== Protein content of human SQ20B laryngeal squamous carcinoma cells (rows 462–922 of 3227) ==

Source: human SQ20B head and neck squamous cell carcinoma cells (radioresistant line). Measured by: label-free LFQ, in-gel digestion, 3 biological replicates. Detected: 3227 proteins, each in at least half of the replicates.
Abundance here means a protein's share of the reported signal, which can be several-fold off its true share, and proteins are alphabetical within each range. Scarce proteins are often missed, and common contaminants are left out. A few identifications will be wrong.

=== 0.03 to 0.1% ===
AK2 [F8W1A4]; ARPC2 [O15144]; ARPC3 [O15145]; ATL3 [Q6DD88]; ATP1B3 [P54709]; ATP2A2 [P16615]; BAG3 [O95817]; BSG [P35613]; C7orf55 [A0A0A6YYJ8]; CBR1 [P16152]; CD44 [P16070]; CDC37 [Q16543]; CDC5L [Q99459]; CDH1 [P12830]; CDK1 [P06493]; CIAPIN1 [Q6FI81].
CNDP2 [Q96KP4]; CORO1C [Q9ULV4]; CTSD [P07339]; CYB5B [H3BUX2]; DDX1 [Q92499]; DNAJA2 [O60884]; EIF3E [P60228]; EIF3F [O00303]; EIF3I [Q13347]; EIF5 [P55010]; EMD [P50402]; EPS8L2 [Q9H6S3]; ERO1A [Q96HE7]; ERP44 [Q9BS26]; ETFB [P38117]; FUS [P35637].
HDLBP [A0A024R4E5]; HNRNPA0 [Q13151]; HNRNPR [O43390]; IDH3A [P50213]; IPO4 [Q8TEX9]; ITGA6 [P23229]; ITGB1 [P05556]; JUP [P14923]; KCTD12 [Q96CX2]; LGALS1 [P09382]; MAP4 [E7EVA0]; MCM4 [P33991]; MCM6 [Q14566]; MYO1B [O43795]; NQO1 [B4DLR8]; NSUN2 [Q08J23].
NUP205 [Q92621]; PDE4D [Q08499]; PGM2 [Q96G03]; PSMA4 [P25789]; PSMB1 [P20618]; PSMB2 [P49721]; PSMB5 [P28074]; PSMD13 [Q9UNM6]; PSMD4 [P55036]; RBMX [P38159]; RDX [P35241]; RPL13A [P40429]; RPL30 [E5RI99]; RPL36A [J3KQN4]; RUVBL1 [Q9Y265]; SF3A1 [Q15459].
SLIRP [Q9GZT3]; SMC3 [Q9UQE7]; SNRNP70 [P08621]; SRRM2 [Q9UQ35]; SRSF2 [J3QL05]; TBCA [E5RIW3]; TFRC [P02786]; TNPO1 [Q92973]; TRMT112 [F5GX77]; TUBB8 [Q3ZCM7]; UPF1 [Q92900]; USP5 [P45974]; VARS1 [P26640]; ZYX [Q15942].

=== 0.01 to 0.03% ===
ABCE1 [P61221]; ABCF1 [Q8NE71]; ACADVL [P49748]; ACAT1 [P24752]; ACAT2 [Q9BWD1]; ACIN1 [S4R3H4]; ACLY [P53396]; ACO2 [A2A274]; ACTR2 [P61160]; ADK [P55263]; AIMP2 [Q13155]; AIP [O00170]; AK1 [Q5T9B7]; AK4 [P27144]; AKR1B1 [P15121]; ALCAM [Q13740]; ALDH18A1 [P54886]; ALDH1A3 [P47895]; ALDOC [P09972]; ANP32E [Q9BTT0]; ANXA11 [P50995]; ANXA4 [P09525]; ANXA7 [P20073]; ANXA8 [P13928]; AP2B1 [P63010]; APMAP [Q9HDC9]; APRT [P07741]; ARCN1 [P48444]; ARF1 [P84077].
ARHGAP1 [Q07960]; ARHGAP29 [Q52LW3]; ARPC4-TTLL3 [F8WCF6]; ARPC5L [Q9BPX5]; ASS1 [P00966]; ATG3 [Q9NT62]; ATP5F1C [P36542]; ATP5PB [P24539]; ATP5PD [O75947]; ATP6V1A [P38606]; ATXN2L [Q8WWM7]; BASP1 [P80723]; BAT3 [A0A024RCR6]; BCAP31 [P51572]; BCAS2 [O75934]; BCL2L2 [Q92843]; BOLA2 [Q9H3K6]; BUB3 [O43684]; BZW1 [Q7L1Q6]; BZW2 [E7ETZ4]; C11orf98 [E9PRG8]; C7orf50 [C9JQV0]; CA2 [P00918]; CACYBP [Q9HB71]; CALU [O43852]; CAND1 [Q86VP6]; CAPN2 [P17655]; CAPRIN1 [Q14444]; CAPZB [B1AK87].
CBX5 [P45973]; CCAR2 [Q8N163]; CCDC124 [Q96CT7]; CD59 [E9PNW4]; CD9 [G8JLH6]; CDH3 [P22223]; CHCHD2 [Q9Y6H1]; CHORDC1 [Q9UHD1]; CKB [P12277]; CLIP1 [P30622]; CLUH [K7EIG1]; CMPK1 [P30085]; CNPY2 [Q9Y2B0]; COPA [P53621]; COPB2 [P35606]; COPS4 [D6RFN0]; COX4I1 [P13073]; CPSF6 [F8WJN3]; CRKL [P46109]; CROCC [B1AKD8]; CSNK2A1 [E7EU96]; CSNK2B [Q5SRQ6]; CSTB [P04080]; CTNNB1 [B4DGU4]; CTPS1 [P17812]; CYB5R3 [P00387]; CYCS [C9JFR7]; DARS1 [P14868]; DAZAP1 [K7EQ55].
DBNL [Q9UJU6]; DCTN1 [E7EX90]; DCTN2 [Q13561]; DDB1 [Q16531]; DDOST [A0A0C4DGS1]; DDRGK1 [Q96HY6]; DDX17 [Q92841]; DDX18 [Q9NVP1]; DENR [O43583]; DFFA [O00273]; DHX15 [O43143]; DLST [P36957]; DNAJA1 [P31689]; DNAJB1 [P25685]; DNAJC5 [Q9H3Z4]; DNAJC9 [Q8WXX5]; DRAP1 [C9JCC6]; DSTN [P60981]; DTYMK [P23919]; DYNLL1 [P63167]; ECHS1 [P30084]; EEF1A2 [Q05639]; EFTUD2 [Q15029]; EHD4 [Q9H223]; EIF1AX [P47813]; EIF2A [Q9BY44]; EIF3D [O15371]; EIF3K [Q9UBQ5]; EIF3L [B0QY89].
EIF3M [Q7L2H7]; EIF4A3 [P38919]; EIF4E [D6RBW1]; EIF4G2 [D3DQV9]; EIF6 [P56537]; ELAVL1 [Q15717]; ELAVL2 [B1AM48]; ENO2 [P09104]; EPCAM [B5MCA4]; ERP29 [P30040]; ESD [P10768]; ESF1 [Q9H501]; ESYT1 [Q9BSJ8]; ETF1 [B7Z7P8]; FABP5 [Q01469]; FAM120A [Q9NZB2]; FARSB [Q9NSD9]; FBL [P22087]; FKBP2 [P26885]; FKBP3 [Q00688]; G3BP2 [Q9UN86]; GAPVD1 [Q14C86]; GCLM [P48507]; GIPC1 [O14908]; GLO1 [Q04760]; GLS [O94925]; GNAS [Q5JWF2]; GNB2 [P62879]; GNL3 [Q9BVP2].
GNPNAT1 [Q96EK6]; GOLGA3 [Q08378]; GSN [P06396]; GSPT1 [P15170]; GSS [P48637]; GTF2F2 [P13984]; GTF2I [P78347]; HADHB [P55084]; HARS1 [P12081]; HEBP1 [Q9NRV9]; HEXB [P07686]; HIST1H2BC [B2R4S9]; HLA-A [P04439]; HMGA1 [P17096]; HMGB2 [P26583]; HMGB3 [E7ES08]; HMOX2 [A0A087WT44]; HN1L [A6NGP5]; HNRNPDL [A0A087WUK2]; HNRNPUL2 [Q1KMD3]; HSD17B10 [Q99714]; HSD17B4 [P51659]; HSDL2 [Q6YN16]; IDE [P14735]; IDH1 [O75874]; IGF2BP3 [O00425]; INF2 [Q27J81]; JPT1 [Q9UK76]; KHDRBS1 [Q07666].
KIAA0368 [J3KN16]; KLC1 [G3V3H3]; KPNA2 [P52292]; LACTB2 [Q53H82]; LAMC2 [Q13753]; LAP3 [P28838]; LARP1 [Q6PKG0]; LARS1 [Q9P2J5]; LMNB1 [P20700]; LMNB2 [J9JID7]; LONP1 [K7EJE8]; LRRC47 [Q8N1G4]; LRRFIP1 [Q32MZ4]; LTA4H [P09960]; LYAR [Q9NX58]; LYPLA1 [O75608]; MAP2K1 [Q02750]; MAP2K2 [P36507]; MAPK1 [P28482]; MAT2B [Q9NZL9]; MCM2 [P49736]; MCM3 [P25205]; MCM5 [P33992]; MEAK7 [Q6P9B6]; METAP2 [P50579]; MISP [Q8IVT2]; MTDH [Q86UE4]; MVP [Q14764]; MYO1C [O00159].
NAA10 [P41227]; NAA15 [Q9BXJ9]; NANS [Q9NR45]; NARS1 [O43776]; NCAPD2 [Q15021]; NDUFS1 [B4DJ81]; NOP16 [Q9Y3C1]; NOP56 [O00567]; NOP58 [Q9Y2X3]; NPC2 [J3KMY5]; NPEPPS [E9PLK3]; NSFL1C [Q9UNZ2]; NUMA1 [Q14980]; NUP93 [Q8N1F7]; NUTF2 [P61970]; OSBP [P22059]; OSTF1 [Q92882]; P4HA1 [P13674]; PABPC4 [B1ANR0]; PAK2 [Q13177]; PARP1 [P09874]; PAWR [Q96IZ0]; PBK [Q96KB5]; PCMT1 [A0A0A0MRJ6]; PCNP [Q8WW12]; PDAP1 [Q13442]; PDCL3 [Q9H2J4]; PDXK [O00764]; PFAS [O15067].
PFDN2 [Q9UHV9]; PFDN5 [H3BPF6]; PFKP [Q01813]; PGD [P52209]; PGLS [O95336]; PGM1 [P36871]; PHB1 [P35232]; PHB2 [J3KPX7]; PNN [Q9H307]; PNP [P00491]; PPIF [P30405]; PPP1R12A [O14974]; PPP1R14B [Q96C90]; PPP2CA [P67775]; PRDX4 [Q13162]; PRPF6 [O94906]; PRPF8 [Q6P2Q9]; PRPS2 [P11908]; PRRC2C [E7EPN9]; PSMB3 [P49720]; PSMB4 [P28070]; PSMB6 [P28072]; PSMD1 [Q99460]; PSMD3 [O43242]; PSMD5 [Q16401]; PSMD6 [Q15008]; PSMD9 [F5H5V4]; PSPH [C9JBI3]; PTMA [B8ZZQ6].
PTPN1 [P18031]; PXN [F5GZ78]; PYGB [P11216]; PYM1 [Q9BRP8]; QARS1 [P47897]; RAB10 [P61026]; RAB14 [P61106]; RAB18 [Q9NP72]; RAB21 [Q9UL25]; RAB5C [P51148]; RAB6A [P20340]; RALY [Q9UKM9]; RBBP4 [Q09028]; RBBP7 [Q16576]; RBM25 [P49756]; RBM3 [P98179]; RBM39 [Q14498]; RBM4 [Q9BWF3]; REXO2 [Q9Y3B8]; RFC4 [P35249]; RNH1 [P13489]; RPL34 [P49207]; RPL35A [P18077]; RPL37A [C9J4Z3]; RPL38 [P63173]; RPN2 [P04844]; RPS15A [P62244]; RPS21 [Q8WVC2]; RPS27 [P42677].
RPS28 [P62857]; RRM1 [P23921]; RRS1 [Q15050]; RSL1D1 [O76021]; RTCB [Q9Y3I0]; RUVBL2 [Q9Y230]; S100A10 [P60903]; S100A14 [Q9HCY8]; S100A6 [P06703]; SAR1A [Q9NR31]; SARNP [H0YHG0]; SART1 [O43290]; SEC22B [O75396]; SEC61B [P60468]; SERPINB6 [A0A024QZX5]; SF1 [Q15637]; SF3A3 [Q12874]; SGTA [O43765]; SH3GL1 [Q99961]; SKP1 [P63208]; SLC25A3 [F8VVM2]; SMC2 [O95347]; SNCG [O76070]; SNRNP200 [O75643]; SNRPA [P09012]; SNRPD1 [P62314]; SNRPD2 [P62316]; SNRPN [J3QLE5]; SQOR [Q9Y6N5].
SQSTM1 [Q13501]; SRP14 [P37108]; SRP72 [O76094]; SRPRB [Q9Y5M8]; SRRT [Q9BXP5]; SRSF10 [Q5JRI1]; SRSF5 [Q13243]; SRSF9 [Q13242]; SSBP1 [Q04837]; SSR1 [P43307]; SSSCA1 [H0YEB6]; STAU1 [O95793]; STMN1 [P16949]; STRN [O43815]; SUB1 [P53999]; SUGT1 [Q9Y2Z0]; SUMO2 [P61956]; SUPT16H [Q9Y5B9]; TACSTD2 [P09758]; TFG [Q92734]; THBS1 [P07996]; THOP1 [P52888]; THRAP3 [Q9Y2W1]; TMED10 [P49755]; TMED9 [Q9BVK6]; TMEM109 [Q9BVC6]; TMEM40 [Q8WWA1]; TMOD3 [Q9NYL9]; TOMM34 [Q15785].
TOP1 [P11387]; TPD52 [P55327]; TPM1 [P09493]; TPR [P12270]; TRA2B [P62995]; TRAP1 [Q12931]; TRIM29 [Q14134]; TTC1 [Q99614]; TTLL12 [Q14166]; TUBA4A [P68366]; TXNDC17 [Q9BRA2]; U2AF1 [Q01081]; U2AF2 [P26368]; U2SURP [O15042]; UBA2 [Q9UBT2]; UBE2D3 [A0A087WY85]; UBE2I [P63279]; UBE2M [P61081]; UBQLN1 [Q9UMX0]; UBXN1 [Q04323]; UGDH [O60701]; UGP2 [A0A087WYS1]; UMPS [P11172]; UQCRC2 [P22695]; USP14 [P54578]; UTRN [P46939]; VBP1 [P61758]; VDAC1 [P21796]; VDAC2 [P45880].
XPNPEP1 [Q9NQW7]; XRN2 [Q9H0D6]; ZC3H12D [A2A288]; ZC3H15 [Q8WU90]; ZC3H18 [E7ERS3]; ZNF207 [J3QRS9].